Saccharomyces cerevisiae NEW1 ([NU+] prion formation protein 1) [Q08972]

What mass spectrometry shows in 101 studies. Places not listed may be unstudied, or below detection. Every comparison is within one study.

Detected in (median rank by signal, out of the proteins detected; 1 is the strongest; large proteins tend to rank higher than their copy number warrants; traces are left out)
cultured cells — #340 of 3000 (87 studies, middle half 230 to 550)
meiotic cells — #500 of 2600 (1 study)
colonies — #840 of 2500 (1 study)

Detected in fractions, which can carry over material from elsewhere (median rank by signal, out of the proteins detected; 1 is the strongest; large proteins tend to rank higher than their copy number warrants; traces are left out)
cultured cells, carbonate-washed membranes — #24 of 2900 (1 study)
cultured cells, crude membranes — #34 of 3500 (1 study)
cultured cells, ER membranes, Rtn1 immunoisolation — #98 of 2300 (1 study)
cultured cells, insoluble fraction — #140 of 3000 (2 studies, 99 to 170)
cultured cells, ER membranes, Elo3 immunoisolation — #140 of 2100 (1 study)
cultured cells, polysome fraction F2 (disomes) — #110 of 920 (1 study)
cultured cells, polysome fraction F4 — #100 of 810 (1 study)
cultured cells, ribosomes — #160 of 1900 (1 study)
cultured cells, heavy polysome fraction F5 — #100 of 680 (1 study)
cultured cells, polysome fraction F3 — #110 of 840 (1 study)
cultured cells, 78,000 g pellet — #240 of 2800 (1 study)
cultured cells, monosome fraction F1 — #150 of 1000 (1 study)
cultured cells, chromatin — #400 of 4300 (2 studies, 380 to 420)
cultured cells, soluble fraction — #350 of 2700 (3 studies, 300 to 390)
cultured cells, 24,000 g pellet — #410 of 3400 (1 study)
cultured cells, nucleus — #480 of 3400 (2 studies, 250 to 700)
cultured cells, cytosol — #430 of 2600 (1 study)
cultured cells, 12,000 g pellet — #620 of 3600 (1 study)
cultured cells, 1,000 g pellet — #980 of 3900 (1 study)
cultured cells, 6,000 g pellet — #1000 of 4000 (1 study)
cultured cells, 3,000 g pellet — #1000 of 3900 (1 study)

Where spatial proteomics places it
cytosol — yeast cells

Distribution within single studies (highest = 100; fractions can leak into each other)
fractions of cultured cells: carbonate-washed membranes 100, crude membranes 90, whole 45, ER membranes, Rtn1 immunoisolation 28
fractions of cultured cells: 30 kDa filter retentate 100, 100 kDa filter retentate 48, 50 kDa filter retentate 17
fractions of cultured cells: 78,000 g pellet 100, cytosol 56, 24,000 g pellet 51, 12,000 g pellet 34, down to 6,000 g pellet 25

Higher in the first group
sucrose gradient fractions of formaldehyde-crosslinked cytoplasmic extracts from Saccharomyces cerevisiae BY4741 cells; 0.45 mM H2O2 (15 min) vs untreated, monosome fraction: 1.7-fold (n=4)
sucrose gradient fractions of formaldehyde-crosslinked cytoplasmic extracts from Saccharomyces cerevisiae BY4741 cells; 10 mM 3-AT (15 min) vs untreated, monosome fraction: 1.7-fold (n=4)
Saccharomyces cerevisiae cells; 2 h recovery vs YPE growth, wild type: 1.7-fold (n=3)

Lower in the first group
wild-type Saccharomyces cerevisiae cells grown in SCD medium; tunicamycin (4 h) vs untreated: 1.8-fold (n=4)
soluble fraction of Saccharomyces cerevisiae cultures; 46 °C for 10 min vs 25 °C: 9.4-fold (n=3)
soluble fraction of Saccharomyces cerevisiae cultures; 46 °C for 30 min vs 25 °C: 110-fold (n=3)
Saccharomyces cerevisiae cells; 37 °C for 60 min vs 25 °C, Hsf1-depleted Msn2/4-deleted cells: 1.6-fold (n=3)
Saccharomyces cerevisiae cells; Hsf1 depletion with Msn2/Msn4 deletion vs wild type, at 42 °C for 60 min: 19-fold (n=3)
Saccharomyces cerevisiae homogenic eIF4G1-only strain cells grown in SCD medium; H2O2 (0.4 mM, 1 h) vs unstressed, eIF4G1-only strain: 1.6-fold (n=4)
whole-cell homogenate of Saccharomyces cerevisiae (strain SSY122) cells grown in SCD medium; 2 ug/ml tunicamycin (3 h) vs untreated: 1.5-fold (n=3)
Saccharomyces cerevisiae cells; ethanol vs glucose as carbon source, wild type: 1.8-fold (n=4)

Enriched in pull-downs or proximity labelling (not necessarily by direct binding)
anti-FLAG pull-downs from Saccharomyces cerevisiae cells; Taf2-Flag pull-down vs untagged strain: 6.9-fold (n=3)
GFP-trap pull-downs from Saccharomyces cerevisiae W303 cells; Mcm4-GFP pull-down vs untagged control, both untreated: 2-fold (n=4)
anti-Myc pull-downs from Saccharomyces cerevisiae cells; Myc-tagged wild-type Stm1 pull-down vs control pull-down: 2.9-fold (n=3)
anti-Myc pull-downs from Saccharomyces cerevisiae cells; Myc-tagged N-terminal deletion Stm1 pull-down vs control pull-down: 7.9-fold (n=3)

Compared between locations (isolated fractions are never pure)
Saccharomyces cerevisiae cells expressing Elo3 bait grown in SCD complete medium; Elo3-isolated ER membranes vs whole cell lysate: 1.5-fold higher (n=3)
Saccharomyces cerevisiae cells expressing Rtn1 bait grown in SCD complete medium; Rtn1-isolated ER membranes vs whole cell lysate: 1.8-fold higher (n=3)

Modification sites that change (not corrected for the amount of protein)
S114 phosphorylation (Q08972): Saccharomyces cerevisiae wild-type cells grown in synthetic dextrose complete medium; nitrogen starvation vs exponential growth, wild type: 3.9-fold lower (n=6)
S1146 phosphorylation (Q08972): Saccharomyces cerevisiae cells grown in synthetic dextrose complete medium; rim15 deletion vs wild type, both treated with rapamycin for 1 h: 3.1-fold lower (n=3)
S1146 phosphorylation (Q08972): Saccharomyces cerevisiae cells grown in SD medium; 8 days of starvation vs exponential growth, both untreated: 3.5-fold higher (n=3)
S1146 phosphorylation (Q08972): Saccharomyces cerevisiae cells grown in SD medium; heat shock vs exponential growth, both untreated: 4-fold higher (n=3)
S1181 phosphorylation (Q08972): Saccharomyces cerevisiae cells grown in synthetic dextrose complete medium; rim15 deletion vs wild type, both treated with rapamycin for 1 h: 4.3-fold lower (n=3)
S1181 phosphorylation (Q08972): Saccharomyces cerevisiae cells grown in synthetic dextrose complete medium; rapamycin for 1 h vs untreated, in npr1 deletion cells: 1.5-fold higher (n=3)
S122 phosphorylation (Q08972): Saccharomyces cerevisiae cells grown in synthetic dextrose complete medium; rapamycin for 1 h vs untreated, in npr1 deletion cells: 3.1-fold lower (n=3)
S122 phosphorylation (Q08972): Saccharomyces cerevisiae wild-type cells grown in synthetic dextrose complete medium; nitrogen starvation vs exponential growth, wild type: 11-fold lower (n=6)
S125 phosphorylation (Q08972): Saccharomyces cerevisiae wild-type cells grown in synthetic dextrose complete medium; nitrogen starvation vs exponential growth, wild type: 2.7-fold lower (n=6)
S128 phosphorylation (Q08972): Saccharomyces cerevisiae wild-type cells grown in synthetic dextrose complete medium; nitrogen starvation vs exponential growth, wild type: 2.6-fold lower (n=6)
S25 phosphorylation (Q08972): Saccharomyces cerevisiae wild-type cells grown in synthetic dextrose complete medium; nitrogen starvation vs exponential growth, wild type: 3.4-fold lower (n=6)
S48 phosphorylation (Q08972): Saccharomyces cerevisiae wild-type cells grown in synthetic dextrose complete medium; nitrogen starvation vs exponential growth, wild type: 2-fold lower (n=6)
T116 phosphorylation (Q08972): Saccharomyces cerevisiae cells grown in synthetic dextrose complete medium; rapamycin for 1 h vs untreated, in npr1 deletion cells: 2.1-fold higher (n=3)
T116 phosphorylation (Q08972): Saccharomyces cerevisiae wild-type cells grown in synthetic dextrose complete medium; nitrogen starvation vs exponential growth, wild type: 1.5-fold higher (n=6)
T118 phosphorylation (Q08972): Saccharomyces cerevisiae wild-type cells grown in synthetic dextrose complete medium; nitrogen starvation vs exponential growth, wild type: 4.1-fold lower (n=6)
T1191 phosphorylation (Q08972): Saccharomyces cerevisiae cells grown in SD medium; 8 days of starvation vs exponential growth, both untreated: 4.6-fold lower (n=3)
T1191 phosphorylation (Q08972): Saccharomyces cerevisiae BY4741 cells; starvation vs exponential growth: 3.1-fold lower (n=2)